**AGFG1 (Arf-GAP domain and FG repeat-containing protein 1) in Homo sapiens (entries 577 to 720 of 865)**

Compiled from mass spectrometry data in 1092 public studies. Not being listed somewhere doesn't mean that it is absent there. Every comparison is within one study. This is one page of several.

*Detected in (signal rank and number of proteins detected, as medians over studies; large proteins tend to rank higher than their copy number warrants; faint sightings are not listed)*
colorectal tumor  no. 3000 of 6100 (3 studies, 2500 to 3800)
thymus  no. 2100 of 3100 (1 study)
A549 cells (Homo sapiens with Human adenovirus C serotype 5)  no. 2900 of 5600 (1 study)
P12-ICHIKAWA cells  no. 2200 of 3300 (1 study)
ALL-SIL cells  no. 2200 of 3300 (1 study)
cardiac microtissue  no. 2200 of 3300 (1 study)
AGS cells  no. 2800 of 5300 (3 studies, 1900 to 3400)
renal proximal tubular epithelial cells  no. 3400 of 7500 (1 study)
renal proximal tubular epithelial cells (Homo sapiens with BK polyomavirus)  no. 3400 of 7500 (1 study)
pancreatic tumor epithelium  no. 2200 of 3200 (1 study)
cultured cancer cells  no. 3600 of 8300 (1 study)
brain microvascular endothelial cells  no. 2700 of 4900 (5 studies, 1800 to 2800)
cerebellum  no. 2400 of 3800 (3 studies, 1700 to 2600)
urothelial cells (Homo sapiens with BK polyomavirus)  no. 3400 of 7500 (1 study)
epidermis of skin equivalent  no. 2400 of 3700 (1 study)
WaGa cells (Homo sapiens with Merkel cell polyomavirus)  no. 2500 of 4000 (1 study)
KMS-34 cells  no. 2700 of 4700 (1 study)
right atrium  no. 2900 of 5200 (2 studies)
H4 cells  no. 2800 of 5100 (1 study)
neurons  no. 3000 of 5800 (1 study)
HK-2 cells (Homo sapiens with Severe acute respiratory syndrome coronavirus 2)  no. 2600 of 4300 (1 study)
double-positive cells  no. 3000 of 5800 (1 study)
vertebra  no. 3000 of 5700 (1 study)
induced regulatory T cells  no. 2400 of 3500 (1 study)
HK-2 cells  no. 2700 of 4600 (2 studies, 2200 to 3200)
liver  no. 2800 of 4900 (9 studies, middle half 2600 to 3000)
left atrium  no. 2900 of 5300 (1 study)
substantia nigra  no. 2900 of 5000 (2 studies, 2700 to 3000)
MUTZ-3 cells  no. 2600 of 4200 (1 study)
iPSC-derived dopaminergic neurons  no. 3800 of 8800 (1 study)
fibroblasts (Homo sapiens with Human betaherpesvirus 5)  no. 3400 of 6900 (1 study)
hepatocytes  no. 2800 of 4800 (4 studies, 1600 to 3400)
MD55A3 cells  no. 3600 of 7700 (1 study)
QH cells  no. 2400 of 3500 (1 study)
Ramos cells  no. 3400 of 6700 (2 studies, 3300 to 3500)
heart  no. 2700 of 4400 (2 studies, 2600 to 2800)
acute myeloid leukemia cells  no. 2700 of 4300 (1 study)
SW480 and SW620 cells  no. 2500 of 3700 (1 study)
AML cells  no. 3100 of 5700 (3 studies, 1700 to 3600)
KM12L4a cells  no. 3100 of 5600 (1 study)
jejunal mucosa  no. 3300 of 6400 (1 study)
cardiac organoids  no. 3000 of 5200 (2 studies, 2500 to 3500)
peripheral blood leukocytes  no. 2700 of 4100 (1 study)
HD-MB03 cells  no. 2800 of 4300 (2 studies, 2500 to 3100)
HFFF-TERT fibroblasts (Homo sapiens with Human betaherpesvirus 5)  no. 3600 of 7000 (2 studies, 2700 to 4500)
vertebra bone marrow  no. 3200 of 5400 (1 study)
JeKo-1 cells  no. 3200 of 5500 (1 study)
stem cell-derived cerebral organoids  no. 3200 of 5600 (1 study)
H9 embryonic stem cells  no. 2900 of 4600 (1 study)
Huh7 xenograft tumor (Homo sapiens with Mus musculus)  no. 2900 of 4400 (1 study)
HEK293A cells  no. 2900 of 4400 (1 study)
CD34+ bone marrow cells  no. 2800 of 4100 (1 study)
Kasumi-1 cells  no. 3200 of 5000 (2 studies, 2800 to 3500)
esophagus  no. 3400 of 5900 (2 studies, 3300 to 3500)
myocardium  no. 3500 of 6000 (1 study)
KYSE-270 cells  no. 4100 of 8300 (1 study)
colon mucosa  no. 3000 of 4600 (2 studies, 2900 to 3200)
nasal epithelium ALI culture (Homo sapiens with Severe acute respiratory syndrome coronavirus 2)  no. 3000 of 4300 (1 study)
thoracic aorta  no. 3700 of 6800 (1 study)
ME-1 cells  no. 3500 of 5800 (1 study)
A673 cells  no. 3500 of 5900 (2 studies, 3100 to 3900)
HPAC cells  no. 3600 of 6100 (1 study)
SW1463 cells  no. 4200 of 8600 (1 study)
pancreatic stroma  no. 3300 of 5300 (1 study)
OE33 cells  no. 3400 of 5500 (1 study)
pancreatic neuroendocrine neoplasm  no. 3800 of 7000 (1 study)
OCI-Ly1 cells  no. 4100 of 7900 (1 study)
MDA-MB-231-LM2 cells  no. 3400 of 5600 (1 study)
pelvis bone marrow  no. 3400 of 5500 (1 study)
exocrine pancreas parenchyma  no. 3600 of 5900 (1 study)
patient-derived tumoroids  no. 3800 of 6600 (1 study)
transplanted colon organoids  no. 3200 of 4700 (1 study)
interventricular septum  no. 3500 of 5400 (1 study)
KCNR cells  no. 4400 of 8700 (1 study)
SK-MEL-239 cells  no. 3200 of 4700 (1 study)
N/TERT-1 keratinocytes  no. 3900 of 6900 (1 study)
MAST109 cells  no. 4400 of 8700 (1 study)
THP-1 cells (Homo sapiens with Semliki Forest virus)  no. 3400 of 4900 (1 study)
proximal tubular epithelial cells  no. 3800 of 6400 (1 study)
Burkitt lymphoma tumor  no. 3400 of 4900 (1 study)
LS1034 cells  no. 4300 of 7900 (1 study)
Mast97 cells  no. 4500 of 8700 (1 study)
CD4+ CAR-T cells  no. 3500 of 5100 (1 study)
LNCaP AI cells  no. 4100 of 6700 (1 study)
OV231 cells  no. 4200 of 7200 (1 study)
white matter  no. 4300 of 6900 (1 study)
sperm  no. 4300 of 6800 (2 studies, 2500 to 6000)
PEO1 cells  no. 4300 of 6300 (1 study)
iPSC-derived midbrain progenitor cells  no. 4600 of 6700 (1 study)
THP-1 macrophages (Homo sapiens with Vaccinia virus)  no. 4800 of 7200 (1 study)

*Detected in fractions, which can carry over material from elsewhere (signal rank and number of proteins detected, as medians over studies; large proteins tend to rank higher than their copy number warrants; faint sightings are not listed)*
hippocampus, extracellular vesicles  no. 190 of 870 (1 study)
caudate nucleus, extracellular vesicles  no. 240 of 840 (1 study)
prefrontal cortex, extracellular vesicles  no. 240 of 820 (1 study)
frontal cortex, sarkosyl-insoluble fraction  no. 490 of 2100 (1 study)
A549 cells, early endosomes (Homo sapiens with Influenza A virus)  no. 990 of 7400 (1 study)
PC-3 cells, membranes  no. 790 of 4600 (1 study)
IMR-90 cells, soluble fraction  no. 1100 of 7100 (1 study)
engineered vascular tissue, ECM-enriched extract (guanidine)  no. 1200 of 7800 (1 study)
angular gyrus, sarkosyl-insoluble fraction  no. 1200 of 7500 (1 study)
engineered vascular tissue, soluble extract  no. 1400 of 8100 (1 study)
naive pluripotent stem cells, chromatin  no. 1200 of 5600 (1 study)
BEAS-2B cells, nucleus  no. 1000 of 3600 (1 study)
brain white matter, myelin  no. 1200 of 4600 (1 study)
A549 cells, late endosomes (Homo sapiens with Influenza A virus)  no. 1800 of 7200 (1 study)

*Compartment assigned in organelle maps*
actin cytoskeleton  HEK293 cells
cytosol  SGBS preadipocytes
plasma membrane (UniProt gives nucleus and cytoplasmic vesicle)  A549 cells

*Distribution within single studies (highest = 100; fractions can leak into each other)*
haematopoietic and lymphoid cancer cell lines 100, autonomic ganglia cancer cell lines 81, kidney cancer cell lines 77, prostate cancer cell lines 75, down to central nervous system cancer cell lines 49
BT-20 cells 100, HCC38 cells 93, HCC1143 cells 83, SUM149PT cells 73, down to T47D cells 54
SD-1 cells 100, HEL92.1.7 cells 94, OCI-AML3 cells 81, UT-7 cells 72, down to HL-60 cells 25
TT cells 100, COR-L24 cells 83, SU.86.86 cells 71, KYSE-270 cells 27
fractions of trophectoderm stem cells: whole 100, nanovesicles 75, extracellular vesicles 41
NCI-H2030 cells 100, SK-MEL-2 cells 88, BLM cells 81, LPS141 cells 58, down to K562 cells 40
Panc 10.05 cells 100, SW1990 cells 87, AsPC-1 cells 83, PANC-1 cells 63, down to HPAC cells 26
PH5CM-LTb1 cells 100, SNU-387 cells 89, Huh-6 cells 88, HepG2 cells 87, down to HLE cells 49
NCI-H23 cells culture medium 100, NCI-H1437 cells culture medium 72, NCI-H1975 cells culture medium 41
SK-OV-3 cells 100, CaOV3 cells 87, JHOC-5 cells 68, ES-2 cells 61, down to OVSAHO cells 49

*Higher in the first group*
dBET6-resistant vs parental, in human A1847 ovarian cancer cells: 1.8x (n=4)
BT-549 triple-negative breast cancer cells vs non-tumorigenic MCF-10A cells, in human BT-549 breast cancer cells vs human MCF-10A breast epithelial cells: 2.2x (n=9)
RS-35d (20 µM, 24 h) vs DMSO vehicle, in human BxPC-3 pancreatic ductal adenocarcinoma cells: 2.7x (n=3)
SARS-CoV-2 infection (24 h) vs mock, in human Calu-3 cells: 1.6x (n=3)
hESC-macrophage engraftment vs no macrophages, day 3, in engineered cardiac microtissues from human embryonic stem cell-derived cardiomyocytes and fibroblasts: 1.7x (n=7)
day 120 vs day 0 of differentiation, in human cerebral organoids derived from stem cells: 1.3x (n=4)
HNF4A DNA-binding domain deletion vs wild type, at day 16, in immature hepatocytes (day 16 of differentiation) derived from human embryonic stem cells: 1.6x (n=4)
day 7 vs day 0 of differentiation, in human imBMEP-A immortalized bone marrow erythroid progenitor cells: 1.6x (n=8)
Inflachromene (5 days) vs untreated, in proliferative early-passage human IMR90 lung fibroblasts: 1.5x (n=3)
day 1 vs day 0 of doxycycline-induced NGN3 differentiation, in human NGN3-inducible iPSC-derived neurons (NGN3m line) differentiated in culture: 1.8x (n=3)
apical-out suspension culture vs Matrigel culture, both in differentiation medium for 6 days, in human jejunal enteroids derived from adult stem cells: 2x (n=4)
CTL019 CAR-T cells (3 days) vs no CAR-T cells, non-targeting control, in human JeKo-1 mantle cell lymphoma cells with CRISPR activation: 1.5x (n=3)
differentiation day 4 (96 h) vs proliferating myoblasts (day -1), in immortalized human KM155C25 skeletal muscle satellite cells: 1.3x (n=3)
classical Hodgkin lymphoma cells vs germinal centre B cells, in laser-microdissected cells from FFPE lymph node tissue of a patient with composite lymphoma: 3x (n=4, technical repeats)
doxycycline-induced EWSR1-FLI1 knockdown vs untreated, in human MHH-ES-1 Ewing sarcoma cells with doxycycline-inducible EWSR1-FLI1 shRNA: 1.7x (n=3)
STAU1 knockdown vs control, in human RD embryonal rhabdomyosarcoma cells: 1.8x (n=3)
day 8 vs day 0 of neuronal induction, 2D culture, in human ReNcell neural stem cells differentiated into neurons: 1.6x (n=2)
7 days after wounding vs 1 day after wounding, in full-thickness skin biopsies from leg wounds of healthy older adults: 1.5x (n=14)
periprosthetic joint infection vs non-infectious arthroplasty failure, in sonicate fluid from arthroplasty components removed at revision surgery from people: 2.1x (n=24)
TNF plus cycloheximide (4 h) vs before treatment, in culture supernatant of human THP-1 cells: 2.5x (n=4)
TNF plus cycloheximide (24 h) vs before treatment, in culture supernatant of human THP-1 cells: 1.8x (n=4)

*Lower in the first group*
22Rv1 prostate cancer cells vs benign RWPE-1 cells, both in MEM, in human 22Rv1 prostate cancer cells vs human RWPE-1 benign prostate epithelial cells: 1.6x (n=3)
actinomycin D + nutlin-3a vs untreated, in human A549 lung carcinoma cells (lysate): 1.6x (n=3)
c9+FTLD-TDP vs healthy control, in brain tissue from human donors: 2.8x (n=10)
TWS119 (7 µmol/L) vs DMSO, in chronically stimulated human primary CD8+ T cells expanded in culture: 1.6x (n=3)
cortical organoids (BrainPhys medium) vs undifferentiated iPSCs, in 10-week cortical organoids differentiated from human induced pluripotent stem cells vs human induced pluripotent stem cells (UCLiOO017-A-1 line): 2x (n=3)
cerebral amyloid angiopathy vs non-demented controls (Braak 0-3), in frontal cortex tissue homogenates from human donors: 1.8x (n=5)